At5g19370 – Rhodanese-like/PpiC domain-containing protein 12, chloroplastic in Arabidopsis thaliana

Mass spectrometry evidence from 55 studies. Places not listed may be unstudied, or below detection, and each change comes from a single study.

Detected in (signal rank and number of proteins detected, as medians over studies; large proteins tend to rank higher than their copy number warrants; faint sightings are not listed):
  whole plant [rank 1200 of 4600 (5 studies, 890 to 2700)]
  leaf [rank 1000 of 2700 (12 studies, middle half 850 to 1300)]
  seedling [rank 1300 of 3800 (19 studies, middle half 1000 to 1700)]
  rosette [rank 1300 of 3800 (3 studies, 730 to 1300)]
  shoot [rank 1700 of 4400 (3 studies, 1100 to 3200)]
  cultured cells [rank 1600 of 3500 (3 studies, 1000 to 1900)]
  seedling (Arabidopsis thaliana with Actinacidiphila cocklensis) [rank 1300 of 2400 (1 study)]
  seedling (Arabidopsis thaliana with Actinacidiphila bryophytorum) [rank 1400 of 2400 (1 study)]
  cell suspension culture [rank 2600 of 4800 (1 study)]
  seed [rank 3500 of 7800 (1 study)]
  root [rank 3500 of 6600 (3 studies, 2800 to 4400)]

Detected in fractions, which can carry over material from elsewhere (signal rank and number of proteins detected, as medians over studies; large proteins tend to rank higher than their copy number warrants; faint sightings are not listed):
  cell suspension culture, soluble fraction [rank 880 of 6000 (1 study)]
  chloroplasts [rank 1100 of 3700 (1 study)]
  seed, monosomes [rank 1700 of 5900 (1 study)]

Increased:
  48 h vs 26 h after imbibition — seeds of Arabidopsis thaliana Col-0 — 4.2x (n=3)
  gun1-101 clpc1 double mutant (20 days) vs wild type (11 days) — seedlings of Arabidopsis thaliana Col-0 — 1.7x (n=3)
  24 h white light vs 0 h (etiolated) — whole seedlings of Arabidopsis thaliana Col-0 grown 3 days in the dark — 1.6x (n=3)
  72 h white light vs 0 h (etiolated) — whole seedlings of Arabidopsis thaliana Col-0 grown 3 days in the dark — 2.2x (n=3)
  96 h white light vs 0 h (etiolated) — whole seedlings of Arabidopsis thaliana Col-0 grown 3 days in the dark — 2.1x (n=3)
  bpg2-2 mutant vs wild type — 3-day-old Arabidopsis thaliana seedlings — 2.2x (n=3)
  bpg2 mutant with heterozygous uS10c deletion vs wild type — 3-day-old Arabidopsis thaliana seedlings — 1.8x (n=3)

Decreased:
  heat acclimation (37 °C, 4.5 h) vs control 22 °C, wild type — wild-type Arabidopsis thaliana seedlings — 4.1x (n=3)
  lincomycin vs untreated, in Col-0 — 6-day-old Arabidopsis thaliana Col-0 seedlings — 1.6x (n=3)
  carbon starvation vs control with carbon — Arabidopsis thaliana Col-0 plants — 1.9x (n=4)
  nitrogen starvation vs control with nitrogen — Arabidopsis thaliana Col-0 plants — 2x (n=4)
  carbon starvation vs control with carbon, in atg5 knockout — Arabidopsis thaliana plants — 2.7x (n=4)
  nitrogen starvation vs control with nitrogen, in atg5 knockout — Arabidopsis thaliana plants — 2.8x (n=4); this study has 4 more such comparisons

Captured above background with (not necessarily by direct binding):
  YFP-PAD4 pull-down vs YFP alone — GFP-trap pull-downs from rosette leaves of Arabidopsis thaliana 6 h after Pf0-1 avrRps4 infiltration — 3.3x (n=4)
  mtIF3-HA pull-down vs wild-type control pull-down — anti-HA pull-downs from mitochondria purified from Arabidopsis thaliana — 4.9x (n=2)
  GFP-AGO1 pull-down vs Col-0 (no GFP) control pull-down, both after 1 h at 37°C — anti-GFP pull-downs from Arabidopsis thaliana seedlings — 15x (n=4)
  AtMC3-GFP pull-down vs wild-type (no GFP) pull-down, both well-watered — anti-GFP pull-downs from 3-week-old Arabidopsis thaliana plants — 3x (n=4)